== Shoot metabolites of Arabidopsis thaliana accession Cvi-0 under combined mild drought and nitrogen deficiency versus control ==

Cvi-0, an accession from the Cape Verde Islands, was grown in soil on an automated phenotyping platform. Control plants were well watered with a 5 mM nitrate nutrient solution. Stressed plants were held at reduced soil water content and received a smaller volume of 1.5 mM nitrate, giving a total nitrate supply about a tenth of the control's. Shoots were harvested and a derivatized polar extract was analysed by gas chromatography–mass spectrometry with electron ionization.

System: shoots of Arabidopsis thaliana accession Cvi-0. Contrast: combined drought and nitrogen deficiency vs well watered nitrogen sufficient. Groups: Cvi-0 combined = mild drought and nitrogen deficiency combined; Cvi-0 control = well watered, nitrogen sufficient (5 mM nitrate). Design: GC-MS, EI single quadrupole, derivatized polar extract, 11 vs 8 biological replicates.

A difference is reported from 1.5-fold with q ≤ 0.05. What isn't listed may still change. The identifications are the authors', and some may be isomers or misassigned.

Of 100 compounds compared, 11 were higher and 12 lower in “Cvi-0 combined” than in “Cvi-0 control”.

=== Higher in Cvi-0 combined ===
metabolite	fold	replicates agreeing	q
Raffinose	5.1-fold	11/11	6e-10
Galactinol	5-fold	11/11	2e-09
Fructose	2.2-fold	11/11	8e-08
Digalactosylglycerol	2.1-fold	11/11	3e-05
Fumaric acid	2.1-fold	11/11	2e-08
myo-Inositol	1.9-fold	11/11	2e-07
Histidine	1.9-fold	10/11	1e-06
Succinic acid	1.8-fold	11/11	1e-06
Nicotinic acid	1.6-fold	11/11	0.0006
Indole-3-acetonitrile	1.6-fold	11/11	0.002
Arabitol	1.5-fold	10/11	0.04

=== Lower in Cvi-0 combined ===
name	fold	replicates agreeing	q
Glycine	2.9-fold	11/11	1e-10
Agmatine	2.9-fold	11/11	7e-05
Arginine	2.5-fold	10/11	0.0001
Asparagine	2.5-fold	11/11	1e-06
Caffeic acid	2.4-fold	7/8	0.04
Putrescine	2.3-fold	11/11	0.0004
Glutamine	2.2-fold	11/11	2e-05
Homoserine	2.2-fold	11/11	4e-06
2-Isopropylmalic acid	1.9-fold	11/11	4e-06
Glucose 6-phosphate	1.9-fold	10/11	0.03
Threonine	1.6-fold	11/11	0.0005
Ribulose 5-phosphate	1.6-fold	10/11	0.04

The changes are moderate. Raffinose and galactinol rise about fivefold, while glycine, agmatine, arginine, asparagine, putrescine and glutamine fall two- to threefold, in line with restricted nitrogen supply.